hydroxyacylglutathione hydrolase (tzn), Drosophila melanogaster

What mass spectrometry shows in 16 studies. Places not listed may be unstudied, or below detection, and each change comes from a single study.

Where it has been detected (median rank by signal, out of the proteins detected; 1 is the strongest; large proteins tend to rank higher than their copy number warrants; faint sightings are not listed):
  embryo: rank 210 of 1600 (1 study)
  testis: rank 450 of 5700 (1 study)
  whole body: rank 970 of 4300 (2 studies, 930 to 1000)
  head: rank 1100 of 5300 (3 studies)
  larva: rank 1100 of 5100 (2 studies, 930 to 1300)
  midgut: rank 600 of 1400 (2 studies, 390 to 820)
  prepupa: rank 1600 of 6900 (1 study)
  S2 cells (Drosophila melanogaster with Cricket paralysis virus): rank 730 of 1400 (1 study)
  flight muscle: rank 960 of 2200 (1 study)
  S2 cells: rank 750 of 1400 (1 study)
  male accessory gland: rank 960 of 1500 (1 study)
  S2R+ cells: rank 1600 of 4200 (1 study)

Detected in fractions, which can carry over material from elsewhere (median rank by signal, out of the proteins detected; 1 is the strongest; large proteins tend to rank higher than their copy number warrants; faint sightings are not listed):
  L2-4 cells, cytoplasm: rank 720 of 3300 (1 study)
  brain, mitochondria: rank 570 of 2000 (1 study)
  L2-4 cells, membranes: rank 1100 of 3900 (1 study)